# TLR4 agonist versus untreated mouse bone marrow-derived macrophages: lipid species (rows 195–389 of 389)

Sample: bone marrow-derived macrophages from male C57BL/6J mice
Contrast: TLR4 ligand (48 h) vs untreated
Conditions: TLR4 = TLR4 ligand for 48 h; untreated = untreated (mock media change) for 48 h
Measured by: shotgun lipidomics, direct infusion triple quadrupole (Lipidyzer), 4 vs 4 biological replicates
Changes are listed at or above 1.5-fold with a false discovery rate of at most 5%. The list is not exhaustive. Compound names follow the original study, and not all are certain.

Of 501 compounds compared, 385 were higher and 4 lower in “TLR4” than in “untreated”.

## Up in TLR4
CE 17:0: 19-fold, 4/4 agree; TG 20:3_34:0: 19-fold, 4/4 agree; TG 20:3_36:1: 18-fold, 4/4 agree; TG 20:2_36:1: 18-fold, 4/4 agree; TG 20:3_36:2: 18-fold, 4/4 agree; CE 15:0: 17-fold, 4/4 agree; TG 14:1_34:1: 17-fold, 4/4 agree; CE 16:0: 17-fold, 4/4 agree; CE 22:2: 17-fold, 4/4 agree; TG 18:1_37:3: 17-fold, 4/4 agree; TG 22:4_36:2: 17-fold, 4/4 agree; TG 16:0_37:4: 17-fold, 4/4 agree; CE 22:5: 16-fold, 4/4 agree; TG 16:0_37:3: 15-fold, 4/4 agree; TG 12:0_34:1: 15-fold, 4/4 agree; TG 20:4_38:3: 14-fold, 4/4 agree; DG 20:0_20:0: 13-fold, 4/4 agree; TG 17:0_30:0: 13-fold, 4/4 agree; CE 22:6: 12-fold, 4/4 agree; TG 18:1_37:4: 12-fold, 4/4 agree; TG 20:4_38:4: 12-fold, 4/4 agree; CE 16:1: 12-fold, 4/4 agree; TG 20:5_36:1: 11-fold, 4/4 agree.
TG 20:4_38:5: 11-fold, 4/4 agree; CE 22:4: 9.3-fold, 4/4 agree; DG 14:0_18:1: 8-fold, 4/4 agree; TG 22:5_38:5: 7.3-fold, 4/4 agree; DG 18:1_22:6: 7.2-fold, 4/4 agree; DG 14:0_16:0: 7.1-fold, 4/4 agree; TG 12:0_36:1: 7-fold, 4/4 agree; TG 14:1_36:1: 6.2-fold, 4/4 agree; CE 18:2: 6.1-fold, 4/4 agree; DG 18:0_22:6: 5.9-fold, 4/4 agree; TG 12:0_36:2: 5.9-fold, 4/4 agree; DG 18:0_18:1: 5.9-fold, 4/4 agree; CE 20:5: 5.8-fold, 4/4 agree; DG 18:1_20:1: 5.8-fold, 4/4 agree; CE 20:3: 5.8-fold, 4/4 agree; DG 16:0_18:1: 5.8-fold, 4/4 agree; DG 16:1_18:0: 5.5-fold, 4/4 agree; DG 16:1_18:1: 5.5-fold, 4/4 agree; Cer 18:1;O2/16:0: 5.4-fold, 4/4 agree; TG 22:5_36:4: 4.8-fold, 4/4 agree; DG 16:0_16:0: 4.8-fold, 4/4 agree; DG 16:0_22:6: 4.8-fold, 4/4 agree; Cer 18:0;O2/16:0: 4.5-fold, 4/4 agree.
TG 12:0_36:4: 4.5-fold, 4/4 agree; DG 18:1_18:1: 4.5-fold, 4/4 agree; DG 16:0_16:1: 4.5-fold, 4/4 agree; DG 16:0_18:0: 4.2-fold, 4/4 agree; Cer 18:1;O2/26:1: 4.2-fold, 4/4 agree; DG 18:1_22:5: 4-fold, 3/3 agree; TG 18:2_35:2: 3.8-fold, 4/4 agree; CE 18:3: 3.7-fold, 4/4 agree; Cer 18:1;O2/24:0: 3.6-fold, 4/4 agree; TG 20:5_34:2: 3.6-fold, 4/4 agree; DG 18:1_18:2: 3.5-fold, 4/4 agree; PC 14:0/18:2: 3.4-fold, 4/4 agree; PC 14:0/14:0: 3.3-fold, 4/4 agree; Cer 18:1;O2/24:1: 3.3-fold, 4/4 agree; PC 20:0/18:1: 3.2-fold, 4/4 agree; Cer 18:1;O2/18:0: 3.2-fold, 4/4 agree; PC 17:0/18:1: 3.2-fold, 4/4 agree; TG 20:4_36:4: 3.1-fold, 4/4 agree; PC 14:0/18:1: 3.1-fold, 4/4 agree; PC 15:0/18:1: 3.1-fold, 4/4 agree; PC 16:0/20:1: 3-fold, 4/4 agree; CE 20:4: 3-fold, 4/4 agree; DG 16:0_22:5: 3-fold, 3/3 agree.
Cer 18:0;O2/24:0: 3-fold, 4/4 agree; PC 18:0/20:1: 3-fold, 4/4 agree; DG 16:0_18:2: 2.9-fold, 4/4 agree; PC 18:0/18:2: 2.9-fold, 4/4 agree; PC 18:0/22:6: 2.9-fold, 4/4 agree; PC 16:0/18:2: 2.8-fold, 4/4 agree; PE 18:0/18:2: 2.8-fold, 4/4 agree; PC 15:0/16:1: 2.7-fold, 4/4 agree; DG 16:0_20:4: 2.7-fold, 4/4 agree; PE 16:0/18:2: 2.7-fold, 4/4 agree; Cer 18:1;O2/22:0: 2.7-fold, 4/4 agree; PC 18:0/18:1: 2.7-fold, 4/4 agree; PC 18:1/20:1: 2.7-fold, 4/4 agree; PE O-18:0/18:2: 2.6-fold, 4/4 agree; Cer 18:0;O2/24:1: 2.6-fold, 4/4 agree; Cer 18:0;O2/22:0: 2.6-fold, 4/4 agree; Cer 18:1;O2/22:1: 2.6-fold, 4/4 agree; PE O-18:0/20:1: 2.6-fold, 4/4 agree; LPE 17:0: 2.5-fold, 4/4 agree; PC 17:0/16:1: 2.5-fold, 4/4 agree; PC 18:0/16:1: 2.5-fold, 4/4 agree; TG 20:5_36:2: 2.5-fold, 4/4 agree; PE 18:0/22:4: 2.5-fold, 4/4 agree.
PE 17:0/20:4: 2.5-fold, 4/4 agree; DG 18:1_22:4: 2.5-fold, 4/4 agree; DG 18:0_18:2: 2.5-fold, 4/4 agree; PC 16:0/18:1: 2.5-fold, 4/4 agree; PE 17:0/18:1: 2.4-fold, 4/4 agree; PE O-18:0/18:1: 2.4-fold, 4/4 agree; PC 18:0/18:0: 2.4-fold, 4/4 agree; PC 18:0/22:4: 2.3-fold, 4/4 agree; PE 18:0/16:1: 2.3-fold, 4/4 agree; Cer 18:1;O2/20:0: 2.3-fold, 4/4 agree; PE 16:0/20:3: 2.3-fold, 2/2 agree; PE 18:0/22:6: 2.3-fold, 3/3 agree; PC 18:2/20:1: 2.3-fold, 4/4 agree; PE 18:0/18:1: 2.2-fold, 4/4 agree; PE 16:0/16:1: 2.2-fold, 4/4 agree; PC 17:0/20:4: 2.2-fold, 4/4 agree; PC 16:0/22:6: 2.2-fold, 4/4 agree; PC 18:0/14:0: 2.1-fold, 4/4 agree; PE O-18:0/18:0: 2.1-fold, 4/4 agree; PC 16:0/20:2: 2.1-fold, 4/4 agree; PE 16:0/20:1: 2.1-fold, 4/4 agree; DG 18:1_20:2: 2.1-fold, 4/4 agree; PC 18:0/22:5: 2.1-fold, 4/4 agree.
PE O-18:0/16:1: 2.1-fold, 4/4 agree; Hex2Cer 16:0: 2.1-fold, 4/4 agree; PE O-18:0/22:1: 2-fold, 2/2 agree; PC 16:0/20:5: 2-fold, 4/4 agree; PC 14:0/16:1: 2-fold, 4/4 agree; PE 16:0/22:6: 2-fold, 3/3 agree; DG 18:1_20:4: 2-fold, 4/4 agree; HexCer 18:1;O2/16:0: 2-fold, 4/4 agree; PE P-18:0/18:2: 2-fold, 4/4 agree; PE 16:0/20:4: 2-fold, 4/4 agree; PC 18:1/22:6: 2-fold, 4/4 agree; LPE 18:2: 2-fold, 4/4 agree; PE P-18:0/22:6: 2-fold, 3/3 agree; LPE 18:0: 2-fold, 4/4 agree; PE O-18:0/22:6: 2-fold, 3/3 agree; PE 18:0/17:0: 2-fold, 4/4 agree; PE 14:0/18:1: 2-fold, 4/4 agree; PE 16:0/22:4: 1.9-fold, 4/4 agree; PC 18:0/20:2: 1.9-fold, 4/4 agree; PC 18:0/20:0: 1.9-fold, 4/4 agree; PE P-18:0/18:0: 1.9-fold, 4/4 agree; PC 18:1/18:2: 1.9-fold, 4/4 agree; PC 16:0/22:4: 1.9-fold, 4/4 agree.
PC 16:0/18:3: 1.9-fold, 4/4 agree; PE 18:0/20:1: 1.9-fold, 4/4 agree; PC 16:0/22:5: 1.9-fold, 4/4 agree; PC 16:0/16:1: 1.9-fold, 4/4 agree; FA 22:1: 1.9-fold, 4/4 agree; LPE 18:1: 1.8-fold, 4/4 agree; PE 18:0/18:3: 1.8-fold, 3/3 agree; PE 16:0/18:1: 1.8-fold, 4/4 agree; PC 18:1/16:1: 1.8-fold, 4/4 agree; PE P-18:0/20:1: 1.8-fold, 4/4 agree; PE 18:0/20:3: 1.8-fold, 2/2 agree; PC 14:0/20:4: 1.8-fold, 4/4 agree; FA 15:0: 1.8-fold, 4/4 agree; PC 14:0/20:3: 1.7-fold, 4/4 agree; PE 18:0/18:0: 1.7-fold, 4/4 agree; PE O-16:0/18:2: 1.7-fold, 4/4 agree; PE O-18:0/20:3: 1.7-fold, 2/2 agree; PC 18:1/18:1: 1.7-fold, 4/4 agree; PE 18:1/18:2: 1.7-fold, 4/4 agree; PE P-18:0/18:1: 1.7-fold, 4/4 agree; PE P-18:0/20:3: 1.7-fold, 2/2 agree; PE P-16:0/18:2: 1.7-fold, 4/4 agree; PC 18:2/16:1: 1.7-fold, 4/4 agree.
PC 16:0/18:0: 1.7-fold, 4/4 agree; PC 16:0/20:3: 1.7-fold, 4/4 agree; PE P-18:0/22:4: 1.7-fold, 4/4 agree; PE O-16:0/20:1: 1.6-fold, 4/4 agree; FA 20:1: 1.6-fold, 4/4 agree; FA 18:2: 1.6-fold, 4/4 agree; PC 18:0/20:3: 1.6-fold, 4/4 agree; PC 18:1/20:2: 1.6-fold, 4/4 agree; FA 24:1: 1.6-fold, 4/4 agree; HexCer with a 26:0 acyl chain: 1.6-fold, 4/4 agree; HexCer with a 24:1 acyl chain: 1.6-fold, 4/4 agree; FA 12:0: 1.6-fold, 4/4 agree; HexCer with a 24:0 acyl chain: 1.6-fold, 4/4 agree; PC 18:1/20:5: 1.6-fold, 3/3 agree; PE 18:0/20:4: 1.6-fold, 4/4 agree; SM 18:1;O2/26:0: 1.6-fold, 4/4 agree; PE 18:1/20:1: 1.6-fold, 4/4 agree; PE 18:2/16:1: 1.6-fold, 4/4 agree; PE 18:0/15:0: 1.6-fold, 4/4 agree; PE P-18:1/18:2: 1.6-fold, 4/4 agree; PE 18:0/22:2: 1.5-fold, 4/4 agree; PE P-18:0/18:3: 1.5-fold, 3/3 agree; PE 18:1/16:1: 1.5-fold, 4/4 agree.
PE P-16:0/22:6: 1.5-fold, 3/3 agree; PC 18:0/20:4: 1.5-fold, 4/4 agree; LPC 18:2: 1.5-fold, 4/4 agree; LPC 18:1: 1.5-fold, 4/4 agree; FA 14:1: 1.5-fold, 4/4 agree; PE P-16:1/18:1: 1.5-fold, 4/4 agree; PC 18:1/22:4: 1.5-fold, 4/4 agree; FA 14:0: 1.5-fold, 4/4 agree; PE 18:0/20:2: 1.5-fold, 4/4 agree; PC 16:0/14:0: 1.5-fold, 4/4 agree; PC 16:0/20:4: 1.5-fold, 4/4 agree.